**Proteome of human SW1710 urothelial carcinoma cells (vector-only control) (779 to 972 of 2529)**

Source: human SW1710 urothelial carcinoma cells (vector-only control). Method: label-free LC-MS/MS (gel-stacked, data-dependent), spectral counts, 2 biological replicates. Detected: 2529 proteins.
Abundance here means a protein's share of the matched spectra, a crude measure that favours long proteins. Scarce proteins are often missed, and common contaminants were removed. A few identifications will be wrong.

| Gene name | Protein | Abundance (%) |
| --- | --- | --- |
| PSMA2 | Proteasome subunit alpha type-2 | 0.034 |
| EPS8L2 | Epidermal growth factor receptor kinase substrate 8-like protein 2 | 0.034 |
| VASP | Vasodilator-stimulated phosphoprotein | 0.034 |
| CRYBG1 | Beta/gamma crystallin domain-containing protein 1 | 0.034 |
| APEH | Acylamino-acid-releasing enzyme | 0.034 |
| LARS1 | Leucine--tRNA ligase, cytoplasmic | 0.034 |
| VPS26A | Vacuolar protein sorting-associated protein 26A | 0.034 |
| ACO1 | Cytoplasmic aconitate hydratase | 0.034 |
| SVIL | Supervillin | 0.034 |
| ANPEP | Aminopeptidase N | 0.034 |
| PSMD3 | 26S proteasome non-ATPase regulatory subunit 3 | 0.034 |
| CLIC4 | Chloride intracellular channel protein 4 | 0.034 |
| GSTO1 | Glutathione S-transferase omega-1 | 0.034 |
| ACAT2 | Acetyl-CoA acetyltransferase, cytosolic | 0.034 |
| MYO6 | Unconventional myosin-VI | 0.034 |
| CPS1 | Carbamoyl-phosphate synthase [ammonia], mitochondrial | 0.034 |
| ACTR2 | Actin-related protein 2 | 0.034 |
| FECH | Ferrochelatase, mitochondrial | 0.034 |
| FUS | RNA-binding protein FUS | 0.034 |
| SLC25A11 | Mitochondrial 2-oxoglutarate/malate carrier protein | 0.034 |
| BCLAF1 | Bcl-2-associated transcription factor 1 | 0.034 |
| ANXA7 | Annexin A7 | 0.034 |
| RBM17 | Splicing factor 45 | 0.034 |
| YWHAH | 14-3-3 protein eta | 0.034 |
| CPNE1 | Copine-1 | 0.034 |
| U2AF1 | Splicing factor U2AF 35 kDa subunit | 0.034 |
| RHOA | Transforming protein RhoA | 0.034 |
| SCFD1 | Sec1 family domain-containing protein 1 | 0.034 |
| VAT1 | Synaptic vesicle membrane protein VAT-1 homolog | 0.034 |
| CBR1 | Carbonyl reductase [NADPH] 1 | 0.034 |
| SET | Protein SET | 0.034 |
| MAPRE1 | Microtubule-associated protein RP/EB family member 1 | 0.034 |
| NMT1 | Glycylpeptide N-tetradecanoyltransferase 1 | 0.034 |
| CTSB | Cathepsin B | 0.034 |
| SEC61A1 | Protein transport protein Sec61 subunit alpha isoform 1 | 0.034 |
| UCHL1 | Ubiquitin carboxyl-terminal hydrolase isozyme L1 | 0.034 |
| OXCT1 | Succinyl-CoA:3-ketoacid coenzyme A transferase 1, mitochondrial | 0.034 |
| SEC16A | Protein transport protein Sec16A | 0.032 |
| PITRM1 | Presequence protease, mitochondrial | 0.032 |
| HSPG2 | Basement membrane-specific heparan sulfate proteoglycan core protein | 0.032 |
| DNAJA2 | DnaJ homolog subfamily A member 2 | 0.032 |
| LRBA | Lipopolysaccharide-responsive and beige-like anchor protein | 0.032 |
| DIAPH1 | Protein diaphanous homolog 1 | 0.032 |
| AGK | Acylglycerol kinase, mitochondrial | 0.032 |
| SUCLG1 | Succinate--CoA ligase [ADP/GDP-forming] subunit alpha, mitochondrial | 0.032 |
| DLST | Dihydrolipoyllysine-residue succinyltransferase component of 2-oxoglutarate dehydrogenase complex, mitochondrial | 0.032 |
| RPS20 | Small ribosomal subunit protein uS10 | 0.032 |
| CLINT1 | Clathrin interactor 1 | 0.032 |
| LNPEP | Leucyl-cystinyl aminopeptidase | 0.032 |
| EIF4E | Eukaryotic translation initiation factor 4E | 0.032 |
| NDUFA9 | NADH dehydrogenase [ubiquinone] 1 alpha subcomplex subunit 9, mitochondrial | 0.032 |
| UBAP2L | Ubiquitin-associated protein 2-like | 0.032 |
| NSUN2 | RNA cytosine C(5)-methyltransferase NSUN2 | 0.032 |
| FHL2 | Four and a half LIM domains protein 2 | 0.032 |
| RCC1 | Regulator of chromosome condensation | 0.032 |
| TOMM34 | Mitochondrial import receptor subunit TOM34 | 0.032 |
| TCERG1 | Transcription elongation regulator 1 | 0.032 |
| RPS9 | Small ribosomal subunit protein uS4 | 0.032 |
| MLEC | Malectin | 0.032 |
| RPL15 | Large ribosomal subunit protein eL15 | 0.032 |
| APRT | Adenine phosphoribosyltransferase | 0.032 |
| SMARCC1 | SWI/SNF complex subunit SMARCC1 | 0.032 |
| TPM3 | Tropomyosin alpha-3 chain | 0.032 |
| ALDH1L2 | Mitochondrial 10-formyltetrahydrofolate dehydrogenase | 0.032 |
| RHOT2 | Mitochondrial Rho GTPase 2 | 0.032 |
| EMG1 | Ribosomal RNA small subunit methyltransferase NEP1 | 0.032 |
| NOLC1 | Nucleolar and coiled-body phosphoprotein 1 | 0.032 |
| ICAM1 | Intercellular adhesion molecule 1 | 0.032 |
| DSTN | Destrin | 0.032 |
| PDLIM7 | PDZ and LIM domain protein 7 | 0.032 |
| ADSS2 | Adenylosuccinate synthetase isozyme 2 | 0.032 |
| ERAP2 | Endoplasmic reticulum aminopeptidase 2 | 0.032 |
| DAZAP1 | DAZ-associated protein 1 | 0.032 |
| ATXN2L | Ataxin-2-like protein | 0.032 |
| ATP5MG | ATP synthase F(0) complex subunit g, mitochondrial | 0.032 |
| YARS2 | Tyrosine--tRNA ligase, mitochondrial | 0.032 |
| MRPL11 | Large ribosomal subunit protein uL11m | 0.032 |
| NUP214 | Nuclear pore complex protein Nup214 | 0.032 |
| PSMB3 | Proteasome subunit beta type-3 | 0.032 |
| DDX27 | Probable ATP-dependent RNA helicase DDX27 | 0.032 |
| ACP1 | Low molecular weight phosphotyrosine protein phosphatase | 0.032 |
| PGD | 6-phosphogluconate dehydrogenase, decarboxylating | 0.032 |
| CSNK2A2 | Casein kinase II subunit alpha' | 0.032 |
| POLDIP2 | Polymerase delta-interacting protein 2 | 0.032 |
| PCK2 | Phosphoenolpyruvate carboxykinase [GTP], mitochondrial | 0.032 |
| ARHGAP18 | Rho GTPase-activating protein 18 | 0.032 |
| KPNA6 | Importin subunit alpha-7 | 0.032 |
| CDC42 | Cell division control protein 42 homolog | 0.032 |
| PPA2 | Inorganic pyrophosphatase 2, mitochondrial | 0.032 |
| ACOT7 | Cytosolic acyl coenzyme A thioester hydrolase | 0.032 |
| RDX | Radixin | 0.032 |
| NUP210 | Nuclear pore membrane glycoprotein 210 | 0.032 |
| PTPN1 | Tyrosine-protein phosphatase non-receptor type 1 | 0.032 |
| MAPK1 | Mitogen-activated protein kinase 1 | 0.032 |
| MRPL13 | Large ribosomal subunit protein uL13m | 0.032 |
| ERO1A | ERO1-like protein alpha | 0.032 |
| ANP32E | Acidic leucine-rich nuclear phosphoprotein 32 family member E | 0.032 |
| EDIL3 | EGF-like repeat and discoidin I-like domain-containing protein 3 | 0.032 |
| SLIRP | SRA stem-loop-interacting RNA-binding protein, mitochondrial | 0.032 |
| SNRPA1 | U2 small nuclear ribonucleoprotein A' | 0.032 |
| AK4 | Adenylate kinase 4, mitochondrial | 0.032 |
| CYB5B | Cytochrome b5 type B | 0.032 |
| TRA2B | Transformer-2 protein homolog beta | 0.032 |
| CAPNS1 | Calpain small subunit 1 | 0.032 |
| SLC25A10 | Mitochondrial dicarboxylate carrier | 0.032 |
| NACA | Nascent polypeptide-associated complex subunit alpha, muscle-specific form | 0.032 |
| COPG2 | Coatomer subunit gamma-2 | 0.032 |
| GTF3C4 | General transcription factor 3C polypeptide 4 | 0.032 |
| CPOX | Oxygen-dependent coproporphyrinogen-III oxidase, mitochondrial | 0.032 |
| ESYT2 | Extended synaptotagmin-2 | 0.032 |
| PSMB1 | Proteasome subunit beta type-1 | 0.032 |
| RPS13 | Small ribosomal subunit protein uS15 | 0.032 |
| RPL23 | Large ribosomal subunit protein uL14 | 0.032 |
| SRSF7 | Serine/arginine-rich splicing factor 7 | 0.032 |
| EHD4 | EH domain-containing protein 4 | 0.032 |
| PPP1CB | Serine/threonine-protein phosphatase PP1-beta catalytic subunit | 0.032 |
| TMX1 | Thioredoxin-related transmembrane protein 1 | 0.032 |
| PSMA5 | Proteasome subunit alpha type-5 | 0.032 |
| NUP153 | Nuclear pore complex protein Nup153 | 0.032 |
| PDLIM1 | PDZ and LIM domain protein 1 | 0.032 |
| PSMB2 | Proteasome subunit beta type-2 | 0.032 |
| PRDX5 | Peroxiredoxin-5, mitochondrial | 0.029 |
| ATP5PD | ATP synthase peripheral stalk subunit d, mitochondrial | 0.029 |
| UGP2 | UTP--glucose-1-phosphate uridylyltransferase | 0.029 |
| PLD3 | 5'-3' exonuclease PLD3 | 0.029 |
| IDH1 | Isocitrate dehydrogenase [NADP] cytoplasmic | 0.029 |
| PARD3 | Partitioning defective 3 homolog | 0.029 |
| PTK2 | Focal adhesion kinase 1 | 0.029 |
| PARP4 | Protein mono-ADP-ribosyltransferase PARP4 | 0.029 |
| AKAP12 | A-kinase anchor protein 12 | 0.029 |
| OSBP | Oxysterol-binding protein 1 | 0.029 |
| PPP6R3 | Serine/threonine-protein phosphatase 6 regulatory subunit 3 | 0.029 |
| NUDC | Nuclear migration protein nudC | 0.029 |
| PSMA3 | Proteasome subunit alpha type-3 | 0.029 |
| BOP1 | Ribosome biogenesis protein BOP1 | 0.029 |
| RBM14 | RNA-binding protein 14 | 0.029 |
| EFHD2 | EF-hand domain-containing protein D2 | 0.029 |
| KPNA3 | Importin subunit alpha-4 | 0.029 |
| GEMIN5 | Gem-associated protein 5 | 0.029 |
| DDX18 | ATP-dependent RNA helicase DDX18 | 0.029 |
| SNTB1 | Beta-1-syntrophin | 0.029 |
| YWHAG | 14-3-3 protein gamma | 0.029 |
| DYNC1I2 | Cytoplasmic dynein 1 intermediate chain 2 | 0.029 |
| CAB39 | Calcium-binding protein 39 | 0.029 |
| NIBAN1 | Protein Niban 1 | 0.029 |
| POLR2A | DNA-directed RNA polymerase II subunit RPB1 | 0.029 |
| CNP | 2',3'-cyclic-nucleotide 3'-phosphodiesterase | 0.029 |
| OTUB1 | Ubiquitin thioesterase OTUB1 | 0.029 |
| AMPD2 | AMP deaminase 2 | 0.029 |
| SUPT5H | Transcription elongation factor SPT5 | 0.029 |
| PABPC4 | Polyadenylate-binding protein 4 | 0.029 |
| ATXN10 | Ataxin-10 | 0.029 |
| TARS2 | Threonine--tRNA ligase, mitochondrial | 0.029 |
| MSH2 | DNA mismatch repair protein Msh2 | 0.029 |
| CTBP1 | C-terminal-binding protein 1 | 0.029 |
| EARS2 | Nondiscriminating glutamyl-tRNA synthetase EARS2, mitochondrial | 0.029 |
| SON | Protein SON | 0.029 |
| ELP2 | Elongator complex protein 2 | 0.029 |
| TWF2 | Twinfilin-2 | 0.029 |
| HMGB1 | High mobility group protein B1 | 0.029 |
| CUL1 | Cullin-1 | 0.029 |
| TMED10 | Transmembrane emp24 domain-containing protein 10 | 0.029 |
| RPL17 | Large ribosomal subunit protein uL22 | 0.029 |
| RAD21 | Double-strand-break repair protein rad21 homolog | 0.029 |
| RIF1 | Telomere-associated protein RIF1 | 0.029 |
| CUL3 | Cullin-3 | 0.029 |
| STT3B | Dolichyl-diphosphooligosaccharide--protein glycosyltransferase subunit STT3B | 0.029 |
| HK2 | Hexokinase-2 | 0.029 |
| ADH5 | Alcohol dehydrogenase class-3 | 0.029 |
| SERPINB6 | Serpin B6 | 0.029 |
| RSU1 | Ras suppressor protein 1 | 0.029 |
| SEC63 | Translocation protein SEC63 homolog | 0.029 |
| PPT1 | Palmitoyl-protein thioesterase 1 | 0.029 |
| ARAP1 | Arf-GAP with Rho-GAP domain, ANK repeat and PH domain-containing protein 1 | 0.029 |
| SEPTIN10 | Septin-10 | 0.029 |
| DNAJB1 | DnaJ homolog subfamily B member 1 | 0.029 |
| TSN | Translin | 0.029 |
| NUDT5 | ADP-sugar pyrophosphatase | 0.029 |
| TIMM50 | Mitochondrial import inner membrane translocase subunit TIM50 | 0.029 |
| MTDH | Protein LYRIC | 0.029 |
| NLN | Neurolysin, mitochondrial | 0.029 |
| RPL10A | Large ribosomal subunit protein uL1 | 0.029 |
| RBBP5 | Retinoblastoma-binding protein 5 | 0.029 |
| GTF3C3 | General transcription factor 3C polypeptide 3 | 0.029 |
| DDX23 | Probable ATP-dependent RNA helicase DDX23 | 0.029 |
| RPS18 | Small ribosomal subunit protein uS13 | 0.029 |
| ALDH4A1 | Delta-1-pyrroline-5-carboxylate dehydrogenase, mitochondrial | 0.029 |
| CEBPZ | CCAAT/enhancer-binding protein zeta | 0.029 |
| MRPL28 | Large ribosomal subunit protein bL28m | 0.029 |
| CBX3 | Chromobox protein homolog 3 | 0.029 |
| SCARB2 | Lysosome membrane protein 2 | 0.029 |
| SRPRB | Signal recognition particle receptor subunit beta | 0.029 |
| NME2 | Nucleoside diphosphate kinase B | 0.029 |
| PPME1 | Protein phosphatase methylesterase 1 | 0.029 |